== BG3 – Probable glucan endo-1,3-beta-glucosidase BG3, Arabidopsis thaliana ==

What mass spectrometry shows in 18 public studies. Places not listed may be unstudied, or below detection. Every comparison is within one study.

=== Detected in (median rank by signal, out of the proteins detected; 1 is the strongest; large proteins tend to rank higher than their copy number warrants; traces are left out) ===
- whole plant [no. 1900 of 4600 (3 studies, 1600 to 3000)]
- leaf [no. 1800 of 2600 (3 studies, 360 to 1900)]
- leaf epidermis (Arabidopsis thaliana with Fusarium graminearum) [no. 2200 of 3600 (1 study)]

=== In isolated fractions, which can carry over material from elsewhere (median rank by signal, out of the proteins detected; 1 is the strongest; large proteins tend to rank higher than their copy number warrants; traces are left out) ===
- leaf, apoplastic fluid [no. 3 of 1300 (1 study)]
- leaf apoplast, apoplastic fluid (Arabidopsis thaliana with Albugo candida) [no. 13 of 2000 (1 study)]
- leaf apoplast, apoplastic fluid [no. 40 of 1400 (2 studies, 27 to 54)]
- leaf apoplast, apoplastic fluid (Arabidopsis thaliana with Albugo laibachii) [no. 120 of 2000 (1 study)]
- rosette, apoplast [no. 140 of 780 (1 study)]

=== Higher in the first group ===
- combined high light and chilling stress (72 h) vs control conditions, in Col-0, in rosette leaves of Arabidopsis thaliana Col-0 plants: quantified only in Col-0 stress (n=3)
- ciaf1-1 mutant vs wild type Col-0, in leaves of mature rosette of Arabidopsis thaliana: 1.4-fold (n=2)
- hypk-1 mutant vs wild type, in leaves of Arabidopsis thaliana plants: 1.8-fold (n=3)
- amiNAA10 knockdown vs wild type, in leaves of Arabidopsis thaliana: 2.2-fold (n=3)
- pNHP1 line vs wild type, in leaves of 28-day-old Arabidopsis thaliana plants: 3.9-fold (n=3)
- pNHP2 line vs wild type, in leaves of 28-day-old Arabidopsis thaliana plants: 4-fold (n=3)
- gnat7 knockout vs wild type, in rosette leaves of 7-week-old Arabidopsis thaliana Col-0 plants grown in short days: 1.7-fold (n=4)
- cold acclimation vs non-acclimated, in apoplastic cell wall-associated proteins extracted with CaCl2 from rosettes of Arabidopsis thaliana accession Col-0: 5.3-fold (n=4)
- cold acclimation vs non-acclimated, in apoplastic cell wall-associated proteins extracted with CaCl2 from rosettes of Arabidopsis thaliana accession N14: 2.9-fold (n=4)
- snap33-1 mutant vs wild type, in 12-day-old Arabidopsis thaliana seedlings: 5.7-fold (n=3)
- var1-1 mutant vs wild type, under cold stress at 12 °C, in whole Arabidopsis thaliana plants: quantified only in var1 cold (n=3)

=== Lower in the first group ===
- cold (5 °C, 7 days) in the dark vs 20 °C at standard light, both with dexamethasone, in leaves of hydroponically grown Arabidopsis thaliana plants carrying dexamethasone-inducible Agrobacterium ipt (DEX:IPT): 1.9-fold